**Alpha-N-acetylgalactosaminide alpha-2,6-sialyltransferase 1 (ST6GALNAC1), Homo sapiens**

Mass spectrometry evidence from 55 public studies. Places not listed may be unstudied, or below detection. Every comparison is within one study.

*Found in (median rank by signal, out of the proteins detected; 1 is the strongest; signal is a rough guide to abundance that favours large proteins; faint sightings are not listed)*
intestine | rank 360 of 2600 (1 study)
bronchoalveolar lavage fluid | rank 480 of 2000 (1 study)
colon goblet cells | rank 1100 of 6800 (1 study)
uterine fluid | rank 700 of 2400 (1 study)
sputum | rank 690 of 1800 (3 studies, 420 to 1100)
colon | rank 1100 of 4300 (8 studies, middle half 960 to 1500)
OVCAR-3 cells | rank 1500 of 7300 (1 study)
transplanted colon organoids | rank 1600 of 4700 (1 study)
colorectal tumor | rank 2500 of 10000 (1 study)
cerebrospinal fluid | rank 970 of 1500 (2 studies, 930 to 1000)
amniotic fluid | rank 1100 of 1700 (2 studies, 1000 to 1200)
rectal cancer | rank 1700 of 4000 (1 study)
colon mucosa | rank 1900 of 3700 (4 studies, 1300 to 2100)
metastatic pancreatic ductal adenocarcinoma tumor | rank 2600 of 7000 (1 study)
esophagus | rank 2600 of 6000 (1 study)
nasal epithelium ALI culture | rank 2300 of 4300 (1 study)
cultured cancer cells | rank 3100 of 8300 (1 study)
colorectal adenoma | rank 2500 of 5200 (2 studies, 2000 to 3000)
nasal epithelium ALI culture (Homo sapiens with Severe acute respiratory syndrome coronavirus 2) | rank 2400 of 4300 (1 study)
gastric cancer cell lines | rank 3400 of 7500 (1 study)
pancreas | rank 3500 of 6200 (1 study)
intestinal organoid monolayers (Homo sapiens with microbial community) | rank 3600 of 6300 (1 study)
colon organoids | rank 4100 of 7500 (1 study)
HUVEC | rank 4200 of 6500 (1 study)
jejunal enterocytes | rank 4200 of 6200 (1 study)
organotypic epidermis | rank 4600 of 6700 (1 study)
mobilized peripheral blood CD34+ cells | rank 5200 of 8300 (1 study)
LS180 cells | rank 6200 of 11000 (1 study)
pancreatic tumor | rank 5200 of 7600 (1 study)
lung | rank 5600 of 8800 (1 study)

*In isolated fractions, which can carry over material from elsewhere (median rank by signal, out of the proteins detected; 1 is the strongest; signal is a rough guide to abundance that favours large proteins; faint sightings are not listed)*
nasal epithelial cells, mucus | rank 150 of 4000 (1 study)
bronchial epithelial cells, mucus | rank 240 of 4000 (1 study)
angular gyrus, Sarkosyl-soluble fraction | rank 440 of 4000 (1 study)

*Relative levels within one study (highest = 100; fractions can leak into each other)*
A375 cells 100, RPMI-7951 cells 61, SK-MEL-3 cells 57, SH-4 cells 56, down to SK-MEL-1 cells 30

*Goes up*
differentiated cells vs stem cells — differentiated epithelial cells of human colon organoids grown in vitro vs stem cells of human colon organoids grown in vitro — 2x (n=3)
goblet cells vs stem cells — goblet cells of human colon organoids grown in vitro vs stem cells of human colon organoids grown in vitro — 2.6x (n=3)
basal-out suspension culture vs Matrigel culture, both in differentiation medium for 6 days — human jejunal enteroids derived from adult stem cells — 3.3x (n=4)
CDS2 knockout vs control sgRNA — human K562 leukemia cells — 2.6x (n=4)
10 nM R1881 vs ethanol vehicle — human LNCaP cells grown in charcoal-stripped serum medium — quantified only in R1881 (n=3)
signet ring carcinoma cells vs non-cancerous epithelial cells — laser-microdissected cells from formalin-fixed prostate tissue of a patient with signet ring cell carcinoma — quantified only in signet ring cells (n=3)

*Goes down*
term vs second trimester gestation — extracellular vesicles isolated from human amniotic fluid — 2.9x (n=6)
SARS-CoV-2 infection (24 h) vs mock — human Calu-3 cells — 1.9x (n=3)
colon tumour vs non-tumour mucosa — extracellular vesicles isolated from the interstitium of human colon tissue — 2.3x (n=10)
primary colorectal cancer tumour vs normal colon tissue — formalin-fixed paraffin-embedded tissue from colorectal cancer patients — 1.9x (n=16)
primary colorectal carcinoma vs normal adjacent mucosa — colon tissue of patients with metastatic colorectal cancer — 12x (n=4)
colorectal cancer tumor vs adjacent normal tissue — colon tissue from colorectal cancer patients — 2.5x (n=45)
colorectal cancer vs adenoma — colorectal carcinoma tissue vs colorectal adenoma tissue — 2.2x (n=30)
squamous cell carcinoma vs adenocarcinoma — early-stage non-small cell lung cancer tumours — 2x (n=32)
large cell carcinoma vs adenocarcinoma — early-stage non-small cell lung cancer tumours — 1.6x (n=22)
large cell neuroendocrine carcinoma vs adenocarcinoma — early-stage non-small cell lung cancer tumours — 3x (n=10)

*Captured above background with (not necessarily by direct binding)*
StcE E447D pull-down vs unenriched lysate — StcE E447D mucin pull-downs from human OVCAR-3 ovarian cancer cell lysate vs human OVCAR-3 ovarian cancer cell lysate — 270x (n=3)